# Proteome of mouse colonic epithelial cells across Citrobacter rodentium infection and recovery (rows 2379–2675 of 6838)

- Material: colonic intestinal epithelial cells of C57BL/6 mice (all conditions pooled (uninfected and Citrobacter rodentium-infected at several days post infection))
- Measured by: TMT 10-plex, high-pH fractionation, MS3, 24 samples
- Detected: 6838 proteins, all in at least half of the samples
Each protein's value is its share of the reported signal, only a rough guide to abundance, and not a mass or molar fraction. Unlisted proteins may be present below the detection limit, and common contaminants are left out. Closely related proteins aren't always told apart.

| rank | gene name | accession | protein name | abundance (ppm) | detected in |
| --- | --- | --- | --- | --- | --- |
| 2379 | Eif3k | Q9DBZ5 | Eukaryotic translation initiation factor 3 subunit K | 88 | 24/24 |
| 2380 | Ssbp1 | Q9CYR0 | Single-stranded DNA-binding protein, mitochondrial | 88 | 24/24 |
| 2381 | Swap70 | Q6A028 | Switch-associated protein 70 | 88 | 24/24 |
| 2382 | Clcc1 | Q99LI2 | Chloride channel CLIC-like protein 1 | 88 | 24/24 |
| 2383 | Nedd4l | Q8CFI0 | E3 ubiquitin-protein ligase NEDD4-like | 88 | 24/24 |
| 2384 | Rabl3 | Q9D4V7 | Rab-like protein 3 | 88 | 24/24 |
| 2385 | Ephb2 | P54763 | Ephrin type-B receptor 2 | 88 | 24/24 |
| 2386 | Sec61a1 | P61620 | Protein transport protein Sec61 subunit alpha isoform 1 | 88 | 24/24 |
| 2387 | Man1a1 | P45700 | Mannosyl-oligosaccharide 1,2-alpha-mannosidase IA | 88 | 24/24 |
| 2388 | Bzw2 | Q91VK1 | eIF5-mimic protein 1 | 88 | 24/24 |
| 2389 | Parm1 | Q923D3 | Prostate androgen-regulated mucin-like protein 1 homolog | 87 | 24/24 |
| 2390 | Cdc42bpg | Q80UW5 | Serine/threonine-protein kinase MRCK gamma | 87 | 24/24 |
| 2391 | Mgat3 | Q10470 | Beta-1,4-mannosyl-glycoprotein 4-beta-N-acetylglucosaminyltransferase | 87 | 24/24 |
| 2392 | Yipf3 | Q3UDR8 | Protein YIPF3 | 87 | 24/24 |
| 2393 | Crot | Q9DC50 | Peroxisomal carnitine O-octanoyltransferase | 87 | 24/24 |
| 2394 | Mrps34 | Q9JIK9 | Small ribosomal subunit protein mS34 | 87 | 24/24 |
| 2395 | Tbcd | Q8BYA0 | Tubulin-specific chaperone D | 87 | 24/24 |
| 2396 | Mtor | Q9JLN9 | Serine/threonine-protein kinase mTOR | 87 | 24/24 |
| 2397 | Trim56 | Q80VI1 | E3 ubiquitin-protein ligase TRIM56 | 87 | 24/24 |
| 2398 | Slc1a5 | P51912 | Neutral amino acid transporter B(0) | 87 | 24/24 |
| 2399 | Cotl1 | Q9CQI6 | Coactosin-like protein | 87 | 24/24 |
| 2400 | Pdk2 | Q9JK42 | [Pyruvate dehydrogenase (acetyl-transferring)] kinase isozyme 2, mitochondrial | 87 | 24/24 |
| 2401 | Optn | Q8K3K8 | Optineurin | 87 | 24/24 |
| 2402 | Ncoa5 | Q91W39 | Nuclear receptor coactivator 5 | 87 | 24/24 |
| 2403 | Sema4b | Q62179 | Semaphorin-4B | 87 | 24/24 |
| 2404 | Mat2b | Q99LB6 | Methionine adenosyltransferase 2 subunit beta | 87 | 24/24 |
| 2405 | Mrps6 | P58064 | Small ribosomal subunit protein bS6m | 86 | 24/24 |
| 2406 | Aip | O08915 | AH receptor-interacting protein | 86 | 24/24 |
| 2407 | Ralgapa2 | A3KGS3 | Ral GTPase-activating protein subunit alpha-2 | 86 | 24/24 |
| 2408 | Pdk3 | Q922H2 | [Pyruvate dehydrogenase (acetyl-transferring)] kinase isozyme 3, mitochondrial | 86 | 24/24 |
| 2409 | Sf3b6 | P59708 | Splicing factor 3B subunit 6 | 86 | 24/24 |
| 2410 | Eif6 | O55135 | Eukaryotic translation initiation factor 6 | 86 | 24/24 |
| 2411 | Ndufa11 | Q9D8B4 | NADH dehydrogenase [ubiquinone] 1 alpha subcomplex subunit 11 | 86 | 24/24 |
| 2412 | Ptpn11 | P35235 | Tyrosine-protein phosphatase non-receptor type 11 | 86 | 24/24 |
| 2413 | Ddi2 | A2ADY9 | Protein DDI1 homolog 2 | 86 | 24/24 |
| 2414 | Pkn1 | P70268 | Serine/threonine-protein kinase N1 | 86 | 24/24 |
| 2415 | Efr3a | Q8BG67 | Protein EFR3 homolog A | 86 | 24/24 |
| 2416 | Lsp1 | P19973 | Lymphocyte-specific protein 1 | 86 | 24/24 |
| 2417 | Efl1 | Q8C0D5 | Elongation factor-like GTPase 1 | 86 | 24/24 |
| 2418 | Slc5a1 | Q8C3K6 | Sodium/glucose cotransporter 1 | 86 | 24/24 |
| 2419 | Afg1l | Q3V384 | AFG1-like ATPase | 86 | 24/24 |
| 2420 | Ctsh | P49935 | Pro-cathepsin H | 86 | 24/24 |
| 2421 | Hectd1 | Q69ZR2 | E3 ubiquitin-protein ligase HECTD1 | 86 | 24/24 |
| 2422 | Wdr44 | Q6NVE8 | WD repeat-containing protein 44 | 86 | 24/24 |
| 2423 | Nelfb | Q8C4Y3 | Negative elongation factor B | 86 | 24/24 |
| 2424 | Mrpl32 | Q9DCI9 | Large ribosomal subunit protein bL32m | 86 | 24/24 |
| 2425 | Pakap | O54931 | PALM2-AKAP2 fusion protein | 85 | 24/24 |
| 2426 | Rhot1 | Q8BG51 | Mitochondrial Rho GTPase 1 | 85 | 24/24 |
| 2427 | Cemip2 | Q5FWI3 | Cell surface hyaluronidase | 85 | 24/24 |
| 2428 | Ogfr | Q99PG2 | Opioid growth factor receptor | 85 | 24/24 |
| 2429 | Ap3m1 | Q9JKC8 | AP-3 complex subunit mu-1 | 85 | 24/24 |
| 2430 | Capns1 | O88456 | Calpain small subunit 1 | 85 | 24/24 |
| 2431 | Csrp2 | P97314 | Cysteine and glycine-rich protein 2 | 85 | 24/24 |
| 2432 | Fgb | Q8K0E8 | Fibrinogen beta chain | 85 | 24/24 |
| 2433 | Mrpl27 | Q99N92 | Large ribosomal subunit protein bL27m | 85 | 24/24 |
| 2434 | Eny2 | Q9JIX0 | Transcription and mRNA export factor ENY2 | 85 | 24/24 |
| 2435 | Lnpep | Q8C129 | Leucyl-cystinyl aminopeptidase | 85 | 24/24 |
| 2436 | Ehbp1l1 | Q99MS7 | EH domain-binding protein 1-like protein 1 | 85 | 24/24 |
| 2437 | Rab5c | P35278 | Ras-related protein Rab-5C | 85 | 24/24 |
| 2438 | Neu1 | O35657 | Sialidase-1 | 85 | 24/24 |
| 2439 | Mrpl47 | Q8K2Y7 | Large ribosomal subunit protein uL29m | 85 | 24/24 |
| 2440 | Tbca | P48428 | Tubulin-specific chaperone A | 85 | 24/24 |
| 2441 | Surf6 | P70279 | Surfeit locus protein 6 | 85 | 24/24 |
| 2442 | Dhrs9 | Q58NB6 | Dehydrogenase/reductase SDR family member 9 | 85 | 24/24 |
| 2443 | Fam20b | Q8VCS3 | Glycosaminoglycan xylosylkinase | 85 | 24/24 |
| 2444 | Scaf1 | Q5U4C3 | Splicing factor, arginine/serine-rich 19 | 85 | 24/24 |
| 2445 | Wasl | Q91YD9 | Actin nucleation-promoting factor WASL | 85 | 24/24 |
| 2446 | Ints12 | Q9D168 | Integrator complex subunit 12 | 85 | 24/24 |
| 2447 | Map2k4 | P47809 | Dual specificity mitogen-activated protein kinase kinase 4 | 85 | 24/24 |
| 2448 | Itsn1 | Q9Z0R4 | Intersectin-1 | 84 | 24/24 |
| 2449 | Lsm6 | P62313 | U6 snRNA-associated Sm-like protein LSm6 | 84 | 24/24 |
| 2450 | Vps45 | P97390 | Vacuolar protein sorting-associated protein 45 | 84 | 24/24 |
| 2451 | Taf6 | Q62311 | Transcription initiation factor TFIID subunit 6 | 84 | 24/24 |
| 2452 | Tspan15 | F7BWT7 | Tetraspanin-15 | 84 | 24/24 |
| 2453 | Ndufv3 | Q8BK30 | NADH dehydrogenase [ubiquinone] flavoprotein 3, mitochondrial | 84 | 24/24 |
| 2454 | Mrpl53 | Q9D1H8 | Large ribosomal subunit protein mL53 | 84 | 24/24 |
| 2455 | Gar1 | Q9CY66 | H/ACA ribonucleoprotein complex subunit 1 | 84 | 24/24 |
| 2456 | Trim36 | Q80WG7 | E3 ubiquitin-protein ligase Trim36 | 84 | 24/24 |
| 2457 | Bag3 | Q9JLV1 | BAG family molecular chaperone regulator 3 | 84 | 24/24 |
| 2458 | Kif21a | Q9QXL2 | Kinesin-like protein KIF21A | 84 | 24/24 |
| 2459 | Dnajc2 | P54103 | DnaJ homolog subfamily C member 2 | 84 | 24/24 |
| 2460 | Naprt | Q8CC86 | Nicotinate phosphoribosyltransferase | 84 | 24/24 |
| 2461 | Ppp6r1 | Q7TSI3 | Serine/threonine-protein phosphatase 6 regulatory subunit 1 | 84 | 24/24 |
| 2462 | Mettl26 | Q9DCS2 | Methyltransferase-like 26 | 84 | 24/24 |
| 2463 | Dnajb1 | Q9QYJ3 | DnaJ homolog subfamily B member 1 | 84 | 24/24 |
| 2464 | Rab5a | Q9CQD1 | Ras-related protein Rab-5A | 84 | 24/24 |
| 2465 | Dnajc19 | Q9CQV7 | Mitochondrial import inner membrane translocase subunit TIM14 | 84 | 24/24 |
| 2466 | Wdr5 | P61965 | WD repeat-containing protein 5 | 84 | 24/24 |
| 2467 | Hspa13 | Q8BM72 | Heat shock 70 kDa protein 13 | 84 | 24/24 |
| 2468 | Gprc5a | Q8BHL4 | Retinoic acid-induced protein 3 | 84 | 24/24 |
| 2469 | Ubxn1 | Q922Y1 | UBX domain-containing protein 1 | 84 | 24/24 |
| 2470 | Cstf2 | Q8BIQ5 | Cleavage stimulation factor subunit 2 | 84 | 24/24 |
| 2471 | Arhgap27 | A2AB59 | Rho GTPase-activating protein 27 | 84 | 24/24 |
| 2472 | Phf5a | P83870 | PHD finger-like domain-containing protein 5A | 84 | 24/24 |
| 2473 | Wipf2 | Q6PEV3 | WAS/WASL-interacting protein family member 2 | 84 | 24/24 |
| 2474 | Kif13a | Q9EQW7 | Kinesin-like protein KIF13A | 83 | 24/24 |
| 2475 | Nup188 | Q6ZQH8 | Nucleoporin NUP188 | 83 | 24/24 |
| 2476 | Vars2 | Q3U2A8 | Valine--tRNA ligase, mitochondrial | 83 | 24/24 |
| 2477 | Cyrib | Q921M7 | CYFIP-related Rac1 interactor B | 83 | 24/24 |
| 2478 | Ftl1 | P29391 | Ferritin light chain 1 | 83 | 24/24 |
| 2479 | Mrps23 | Q8VE22 | Small ribosomal subunit protein mS23 | 83 | 24/24 |
| 2480 | Snx4 | Q91YJ2 | Sorting nexin-4 | 83 | 24/24 |
| 2481 | Zpr1 | Q62384 | Zinc finger protein ZPR1 | 83 | 24/24 |
| 2482 | Ptpa | P58389 | Serine/threonine-protein phosphatase 2A activator | 83 | 24/24 |
| 2483 | Aimp2 | Q8R010 | Aminoacyl tRNA synthase complex-interacting multifunctional protein 2 | 83 | 24/24 |
| 2484 | Fam114a2 | Q8VE88 | Protein FAM114A2 | 83 | 24/24 |
| 2485 | Irf3 | P70671 | Interferon regulatory factor 3 | 83 | 24/24 |
| 2486 | Slc15a1 | Q9JIP7 | Solute carrier family 15 member 1 | 83 | 24/24 |
| 2487 | Gnl3 | Q8CI11 | Guanine nucleotide-binding protein-like 3 | 83 | 24/24 |
| 2488 | Parp3 | Q3ULW8 | Protein mono-ADP-ribosyltransferase PARP3 | 83 | 24/24 |
| 2489 | Wtap | Q9ER69 | Pre-mRNA-splicing regulator WTAP | 83 | 24/24 |
| 2490 | Tmlhe | Q91ZE0 | Trimethyllysine dioxygenase, mitochondrial | 83 | 24/24 |
| 2491 | Lnpk | Q7TQ95 | Endoplasmic reticulum junction formation protein lunapark | 83 | 24/24 |
| 2492 | Clic4 | Q9QYB1 | Chloride intracellular channel protein 4 | 83 | 24/24 |
| 2493 | Chp2 | Q9D869 | Calcineurin B homologous protein 2 | 83 | 24/24 |
| 2494 | Ddx39b | Q9Z1N5 | Spliceosome RNA helicase Ddx39b | 83 | 24/24 |
| 2495 | Mipep | A6H611 | Mitochondrial intermediate peptidase | 83 | 24/24 |
| 2496 | Gstm5 | P48774 | Glutathione S-transferase Mu 5 | 83 | 24/24 |
| 2497 | Mrpl30 | Q9D7N6 | Large ribosomal subunit protein uL30m | 83 | 24/24 |
| 2498 | Chchd6 | Q91VN4 | MICOS complex subunit Mic25 | 83 | 24/24 |
| 2499 | Htra2 | Q9JIY5 | Serine protease HTRA2, mitochondrial | 83 | 24/24 |
| 2500 | Mep1a | P28825 | Meprin A subunit alpha | 82 | 24/24 |
| 2501 | Baz2a | Q91YE5 | Bromodomain adjacent to zinc finger domain protein 2A | 82 | 24/24 |
| 2502 | Nelfe | P19426 | Negative elongation factor E | 82 | 24/24 |
| 2503 | Timm8b | P62077 | Mitochondrial import inner membrane translocase subunit Tim8 B | 82 | 24/24 |
| 2504 | Irf2bp2 | E9Q1P8 | Interferon regulatory factor 2-binding protein 2 | 82 | 24/24 |
| 2505 | Nceh1 | Q8BLF1 | Neutral cholesterol ester hydrolase 1 | 82 | 24/24 |
| 2506 | Fmo2 | Q8K2I3 | Dimethylaniline monooxygenase [N-oxide-forming] 2 | 82 | 24/24 |
| 2507 | Rigi | Q6Q899 | Antiviral innate immune response receptor RIG-I | 82 | 24/24 |
| 2508 | Nbeal2 | Q6ZQA0 | Neurobeachin-like protein 2 | 82 | 24/24 |
| 2509 | Dock6 | Q8VDR9 | Dedicator of cytokinesis protein 6 | 82 | 24/24 |
| 2510 | Jpt2 | Q6PGH2 | Jupiter microtubule associated homolog 2 | 82 | 24/24 |
| 2511 | Src | P05480 | Proto-oncogene tyrosine-protein kinase Src | 82 | 24/24 |
| 2512 | Ifit1 | Q64282 | Antiviral innate immune response effector IFIT1 | 82 | 24/24 |
| 2513 | Spryd4 | Q91WK1 | SPRY domain-containing protein 4 | 82 | 24/24 |
| 2514 | Cops3 | O88543 | COP9 signalosome complex subunit 3 | 82 | 24/24 |
| 2515 | Ccdc68 | Q8BVC4 | Coiled-coil domain-containing protein 68 | 82 | 24/24 |
| 2516 | Nadk2 | Q8C5H8 | NAD kinase 2, mitochondrial | 82 | 24/24 |
| 2517 | Flad1 | Q8R123 | FAD synthase | 82 | 24/24 |
| 2518 | Lzic | Q8K3C3 | Protein LZIC | 82 | 24/24 |
| 2519 | Oxsm | Q9D404 | 3-oxoacyl-[acyl-carrier-protein] synthase, mitochondrial | 82 | 24/24 |
| 2520 | Ttc39a | A2ACP1 | Tetratricopeptide repeat protein 39A | 82 | 24/24 |
| 2521 | Lig3 | P97386 | DNA ligase 3 | 82 | 24/24 |
| 2522 | Map2k3 | O09110 | Dual specificity mitogen-activated protein kinase kinase 3 | 82 | 24/24 |
| 2523 | Pkp4 | Q68FH0 | Plakophilin-4 | 82 | 24/24 |
| 2524 | Vcpip1 | Q8CDG3 | Deubiquitinating protein VCPIP1 | 82 | 24/24 |
| 2525 | Cul5 | Q9D5V5 | Cullin-5 | 82 | 24/24 |
| 2526 | Dhfr | P00375 | Dihydrofolate reductase | 81 | 24/24 |
| 2527 | Ang4 | Q3TMQ6 | Angiogenin-4 | 81 | 24/24 |
| 2528 | Ctsl | P06797 | Procathepsin L | 81 | 24/24 |
| 2529 | Znf512 | Q69Z99 | Zinc finger protein 512 | 81 | 24/24 |
| 2530 | Sec24a | Q3U2P1 | Protein transport protein Sec24A | 81 | 24/24 |
| 2531 | Xrcc5 | P27641 | X-ray repair cross-complementing protein 5 | 81 | 24/24 |
| 2532 | Vti1b | O88384 | Vesicle transport through interaction with t-SNAREs homolog 1B | 81 | 24/24 |
| 2533 | Anp32b | Q9EST5 | Acidic leucine-rich nuclear phosphoprotein 32 family member B | 81 | 24/24 |
| 2534 | Fhl2 | O70433 | Four and a half LIM domains protein 2 | 81 | 24/24 |
| 2535 | Thoc5 | Q8BKT7 | THO complex subunit 5 homolog | 81 | 24/24 |
| 2536 | Ptgr1 | Q91YR9 | Prostaglandin reductase 1 | 81 | 24/24 |
| 2537 | Slc25a22 | Q9D6M3 | Mitochondrial glutamate carrier 1 | 81 | 24/24 |
| 2538 | U2af1 | Q9D883 | Splicing factor U2AF 35 kDa subunit | 81 | 24/24 |
| 2539 | Apoa4 | P06728 | Apolipoprotein A-IV | 81 | 24/24 |
| 2540 | Lamtor1 | Q9CQ22 | Ragulator complex protein LAMTOR1 | 81 | 24/24 |
| 2541 | Eif4h | Q9WUK2 | Eukaryotic translation initiation factor 4H | 81 | 24/24 |
| 2542 | Saa1 | P05366 | Serum amyloid A-1 protein | 81 | 24/24 |
| 2543 | Msn | P26041 | Moesin | 81 | 24/24 |
| 2544 | Strip1 | Q8C079 | Striatin-interacting protein 1 | 81 | 24/24 |
| 2545 | Nhlrc3 | Q8CCH2 | NHL repeat-containing protein 3 | 81 | 24/24 |
| 2546 | Fam3a | Q9D8T0 | Protein FAM3A | 81 | 24/24 |
| 2547 | Dnajc9 | Q91WN1 | DnaJ homolog subfamily C member 9 | 81 | 24/24 |
| 2548 | Snrpa | Q62189 | U1 small nuclear ribonucleoprotein A | 81 | 24/24 |
| 2549 | Mrtfb | P59759 | Myocardin-related transcription factor B | 81 | 24/24 |
| 2550 | Cav1 | P49817 | Caveolin-1 | 81 | 24/24 |
| 2551 | Tmem30a | Q8VEK0 | Cell cycle control protein 50A | 81 | 24/24 |
| 2552 | Otub1 | Q7TQI3 | Ubiquitin thioesterase OTUB1 | 80 | 24/24 |
| 2553 | Vamp8 | O70404 | Vesicle-associated membrane protein 8 | 80 | 24/24 |
| 2554 | Cpsf3 | Q9QXK7 | Cleavage and polyadenylation specificity factor subunit 3 | 80 | 24/24 |
| 2555 | Ifi35 | Q9D8C4 | Interferon-induced 35 kDa protein homolog | 80 | 24/24 |
| 2556 | Nfkb1 | P25799 | Nuclear factor NF-kappa-B p105 subunit | 80 | 24/24 |
| 2557 | Macrod1 | Q922B1 | ADP-ribose glycohydrolase MACROD1 | 80 | 24/24 |
| 2558 | Helb | Q6NVF4 | DNA helicase B | 80 | 24/24 |
| 2559 | Bud31 | Q6PGH1 | Protein BUD31 homolog | 80 | 24/24 |
| 2560 | Spen | Q62504 | Msx2-interacting protein | 80 | 24/24 |
| 2561 | Mrpl49 | Q9CQ40 | Large ribosomal subunit protein mL49 | 80 | 24/24 |
| 2562 | Gtf3c1 | Q8K284 | General transcription factor 3C polypeptide 1 | 80 | 24/24 |
| 2563 | Gfus | P23591 | GDP-L-fucose synthase | 80 | 24/24 |
| 2564 | Lamp2 | P17047 | Lysosome-associated membrane glycoprotein 2 | 80 | 24/24 |
| 2565 | Npepl1 | Q6NSR8 | Probable aminopeptidase NPEPL1 | 80 | 24/24 |
| 2566 | Frg1 | P97376 | Protein FRG1 | 80 | 24/24 |
| 2567 | Sgsm3 | Q8VCZ6 | Small G protein signaling modulator 3 | 79 | 24/24 |
| 2568 | Psmb4 | P99026 | Proteasome subunit beta type-4 | 79 | 24/24 |
| 2569 | Hagh | Q99KB8 | Hydroxyacylglutathione hydrolase, mitochondrial | 79 | 24/24 |
| 2570 | C2cd2l | Q80X80 | Phospholipid transfer protein C2CD2L | 79 | 24/24 |
| 2571 | Stim2 | P83093 | Stromal interaction molecule 2 | 79 | 24/24 |
| 2572 | Ube2k | P61087 | Ubiquitin-conjugating enzyme E2 K | 79 | 24/24 |
| 2573 | Bmal1 | Q9WTL8 | Basic helix-loop-helix ARNT-like protein 1 | 79 | 24/24 |
| 2574 | Pdlim3 | O70209 | PDZ and LIM domain protein 3 | 79 | 24/24 |
| 2575 | Mapre2 | Q8R001 | Microtubule-associated protein RP/EB family member 2 | 79 | 24/24 |
| 2576 | Mdp1 | Q9D967 | Magnesium-dependent phosphatase 1 | 79 | 24/24 |
| 2577 | Bnip1 | Q6QD59 | Vesicle transport protein SEC20 | 79 | 24/24 |
| 2578 | Ssr4 | Q62186 | Translocon-associated protein subunit delta | 79 | 24/24 |
| 2579 | Trappc11 | B2RXC1 | Trafficking protein particle complex subunit 11 | 79 | 24/24 |
| 2580 | Eif1 | P48024 | Eukaryotic translation initiation factor 1 | 79 | 24/24 |
| 2581 | Zmat2 | Q9CPW7 | Zinc finger matrin-type protein 2 | 79 | 24/24 |
| 2582 | Uap1l1 | Q3TW96 | UDP-N-acetylhexosamine pyrophosphorylase-like protein 1 | 78 | 24/24 |
| 2583 | Klf4 | Q60793 | Krueppel-like factor 4 | 78 | 24/24 |
| 2584 | Tmem165 | P52875 | Putative divalent cation/proton antiporter TMEM165 | 78 | 24/24 |
| 2585 | Rap1a | P62835 | Ras-related protein Rap-1A | 78 | 24/24 |
| 2586 | Kpna2 | P52293 | Importin subunit alpha-1 | 78 | 24/24 |
| 2587 | Parp12 | Q8BZ20 | Protein mono-ADP-ribosyltransferase PARP12 | 78 | 24/24 |
| 2588 | Psmd14 | O35593 | 26S proteasome non-ATPase regulatory subunit 14 | 78 | 24/24 |
| 2589 | Tram1 | Q91V04 | Translocating chain-associated membrane protein 1 | 78 | 24/24 |
| 2590 | Ppp1r21 | Q3TDD9 | Protein phosphatase 1 regulatory subunit 21 | 78 | 24/24 |
| 2591 | Mrpl17 | Q9D8P4 | Large ribosomal subunit protein bL17m | 78 | 24/24 |
| 2592 | Mst1r | Q62190 | Macrophage-stimulating protein receptor | 78 | 24/24 |
| 2593 | Ppcs | Q8VDG5 | Phosphopantothenate--cysteine ligase | 78 | 24/24 |
| 2594 | Bak1 | O08734 | Bcl-2 homologous antagonist/killer | 78 | 24/24 |
| 2595 | Man1a2 | P39098 | Mannosyl-oligosaccharide 1,2-alpha-mannosidase IB | 78 | 24/24 |
| 2596 | Irf6 | P97431 | Interferon regulatory factor 6 | 78 | 24/24 |
| 2597 | Fxn | O35943 | Frataxin, mitochondrial | 78 | 24/24 |
| 2598 | Eef2k | O08796 | Eukaryotic elongation factor 2 kinase | 78 | 24/24 |
| 2599 | Rfc4 | Q99J62 | Replication factor C subunit 4 | 78 | 24/24 |
| 2600 | Ufc1 | Q9CR09 | Ubiquitin-fold modifier-conjugating enzyme 1 | 78 | 24/24 |
| 2601 | Ece1 | Q4PZA2 | Endothelin-converting enzyme 1 | 78 | 24/24 |
| 2602 | Polr2c | P97760 | DNA-directed RNA polymerase II subunit RPB3 | 77 | 24/24 |
| 2603 | Sh3glb2 | Q8R3V5 | Endophilin-B2 | 77 | 24/24 |
| 2604 | Pdp1 | Q3UV70 | [Pyruvate dehydrogenase [acetyl-transferring]]-phosphatase 1, mitochondrial | 77 | 24/24 |
| 2605 | Cwf19l1 | Q8CI33 | CWF19-like protein 1 | 77 | 24/24 |
| 2606 | Fam107b | Q3TGF2 | Protein FAM107B | 77 | 24/24 |
| 2607 | Pelp1 | Q9DBD5 | Proline-, glutamic acid- and leucine-rich protein 1 | 77 | 24/24 |
| 2608 | Mob1b | Q8BPB0 | MOB kinase activator 1B | 77 | 24/24 |
| 2609 | Sbf1 | Q6ZPE2 | Myotubularin-related protein 5 | 77 | 24/24 |
| 2610 | Gpx4 | O70325 | Phospholipid hydroperoxide glutathione peroxidase GPX4 | 77 | 24/24 |
| 2611 | Oxnad1 | Q8VE38 | Oxidoreductase NAD-binding domain-containing protein 1 | 77 | 24/24 |
| 2612 | H2-Ab1 | P14483 | H-2 class II histocompatibility antigen, A beta chain | 77 | 24/24 |
| 2613 | Edf1 | Q9JMG1 | Endothelial differentiation-related factor 1 | 77 | 24/24 |
| 2614 | Rufy1 | Q8BIJ7 | RUN and FYVE domain-containing protein 1 | 77 | 24/24 |
| 2615 | Dnttip2 | Q8R2M2 | Deoxynucleotidyltransferase terminal-interacting protein 2 | 77 | 24/24 |
| 2616 | Pdzd8 | B9EJ80 | PDZ domain-containing protein 8 | 77 | 24/24 |
| 2617 | Coq3 | Q8BMS4 | Ubiquinone biosynthesis O-methyltransferase, mitochondrial | 77 | 24/24 |
| 2618 | Hmga2 | P52927 | High mobility group protein HMGI-C | 76 | 24/24 |
| 2619 | Mcat | Q8R3F5 | Malonyl-CoA-acyl carrier protein transacylase, mitochondrial | 76 | 24/24 |
| 2620 | Mocs1 | Q5RKZ7 | Molybdenum cofactor biosynthesis protein 1 | 76 | 24/24 |
| 2621 | Efnb2 | P52800 | Ephrin-B2 | 76 | 24/24 |
| 2622 | Dpm1 | O70152 | Dolichol-phosphate mannosyltransferase subunit 1 | 76 | 24/24 |
| 2623 | Tex2 | Q6ZPJ0 | Testis-expressed protein 2 | 76 | 24/24 |
| 2624 | Tomm34 | Q9CYG7 | Mitochondrial import receptor subunit TOM34 | 76 | 24/24 |
| 2625 | Ppp1r8 | Q8R3G1 | Nuclear inhibitor of protein phosphatase 1 | 76 | 24/24 |
| 2626 | Tpmt | O55060 | Thiopurine S-methyltransferase | 76 | 24/24 |
| 2627 | Gng5 | Q80SZ7 | Guanine nucleotide-binding protein G(I)/G(S)/G(O) subunit gamma-5 | 76 | 24/24 |
| 2628 | Faah | O08914 | Fatty-acid amide hydrolase 1 | 76 | 24/24 |
| 2629 | Gla | P51569 | Alpha-galactosidase A | 76 | 24/24 |
| 2630 | Psmb3 | Q9R1P1 | Proteasome subunit beta type-3 | 76 | 24/24 |
| 2631 | Rpap3 | Q9D706 | RNA polymerase II-associated protein 3 | 76 | 24/24 |
| 2632 | Hdgfl2 | Q3UMU9 | Hepatoma-derived growth factor-related protein 2 | 76 | 24/24 |
| 2633 | Apaf1 | O88879 | Apoptotic protease-activating factor 1 | 76 | 24/24 |
| 2634 | Slc2a1 | P17809 | Solute carrier family 2, facilitated glucose transporter member 1 | 76 | 24/24 |
| 2635 | Trrap | Q80YV3 | Transformation/transcription domain-associated protein | 76 | 24/24 |
| 2636 | Lgals9 | O08573 | Galectin-9 | 76 | 24/24 |
| 2637 | Arhgap18 | Q8K0Q5 | Rho GTPase-activating protein 18 | 76 | 24/24 |
| 2638 | Cog5 | Q8C0L8 | Conserved oligomeric Golgi complex subunit 5 | 76 | 24/24 |
| 2639 | Fdx1 | P46656 | Adrenodoxin, mitochondrial | 76 | 24/24 |
| 2640 | Ccdc12 | Q8R344 | Coiled-coil domain-containing protein 12 | 76 | 24/24 |
| 2641 | Slc6a14 | Q9JMA9 | Sodium- and chloride-dependent neutral and basic amino acid transporter B(0+) | 76 | 24/24 |
| 2642 | Rab9a | Q9R0M6 | Ras-related protein Rab-9A | 76 | 24/24 |
| 2643 | Hsdl1 | Q8BTX9 | Inactive hydroxysteroid dehydrogenase-like protein 1 | 76 | 24/24 |
| 2644 | Cdk11b | P24788 | Cyclin-dependent kinase 11B | 76 | 24/24 |
| 2645 | Cbr2 | P08074 | Carbonyl reductase [NADPH] 2 | 76 | 24/24 |
| 2646 | Trappc9 | Q3U0M1 | Trafficking protein particle complex subunit 9 | 76 | 24/24 |
| 2647 | Sephs1 | Q8BH69 | Selenide, water dikinase 1 | 76 | 24/24 |
| 2648 | Rif1 | Q6PR54 | Telomere-associated protein RIF1 | 76 | 24/24 |
| 2649 | Lama3 | Q61789 | Laminin subunit alpha-3 | 75 | 24/24 |
| 2650 | Ncapd2 | Q8K2Z4 | Condensin complex subunit 1 | 75 | 24/24 |
| 2651 | Gnb2 | P62880 | Guanine nucleotide-binding protein G(I)/G(S)/G(T) subunit beta-2 | 75 | 24/24 |
| 2652 | Phldb1 | Q6PDH0 | Pleckstrin homology-like domain family B member 1 | 75 | 24/24 |
| 2653 | Dhx29 | Q6PGC1 | ATP-dependent RNA helicase DHX29 | 75 | 24/24 |
| 2654 | Ifi30 | Q9ESY9 | Gamma-interferon-inducible lysosomal thiol reductase | 75 | 24/24 |
| 2655 | Edc3 | Q8K2D3 | Enhancer of mRNA-decapping protein 3 | 75 | 24/24 |
| 2656 | P4ha1 | Q60715 | Prolyl 4-hydroxylase subunit alpha-1 | 75 | 24/24 |
| 2657 | Ythdf3 | Q8BYK6 | YTH domain-containing family protein 3 | 75 | 24/24 |
| 2658 | Smpd2 | O70572 | Sphingomyelin phosphodiesterase 2 | 75 | 24/24 |
| 2659 | Isca1 | Q9D924 | Iron-sulfur cluster assembly 1 homolog, mitochondrial | 75 | 24/24 |
| 2660 | Sra1 | Q80VJ2 | Steroid receptor RNA activator 1 | 75 | 24/24 |
| 2661 | Ppt1 | O88531 | Palmitoyl-protein thioesterase 1 | 75 | 24/24 |
| 2662 | Kif3b | Q61771 | Kinesin-like protein KIF3B | 75 | 24/24 |
| 2663 | Abcd1 | P48410 | ATP-binding cassette sub-family D member 1 | 75 | 24/24 |
| 2664 | Mcoln2 | Q8K595 | Mucolipin-2 | 75 | 16/24 |
| 2665 | Rnaset2a | C0HKG5 | Ribonuclease T2-A | 75 | 24/24 |
| 2666 | Oxa1l | Q8BGA9 | Mitochondrial inner membrane protein OXA1L | 75 | 24/24 |
| 2667 | Mta3 | Q924K8 | Metastasis-associated protein MTA3 | 75 | 24/24 |
| 2668 | Slc4a1 | P04919 | Band 3 anion transport protein | 74 | 24/24 |
| 2669 | Emc7 | Q9EP72 | Endoplasmic reticulum membrane protein complex subunit 7 | 74 | 24/24 |
| 2670 | Vps33b | P59016 | Vacuolar protein sorting-associated protein 33B | 74 | 24/24 |
| 2671 | Rps27 | Q6ZWU9 | Small ribosomal subunit protein eS27 | 74 | 24/24 |
| 2672 | Brk1 | Q91VR8 | Protein BRICK1 | 74 | 24/24 |
| 2673 | Dynll1 | P63168 | Dynein light chain 1, cytoplasmic | 74 | 24/24 |
| 2674 | Arhgap32 | Q811P8 | Rho GTPase-activating protein 32 | 74 | 24/24 |
| 2675 | Akr1c18 | Q8K023 | Aldo-keto reductase family 1 member C18 | 74 | 24/24 |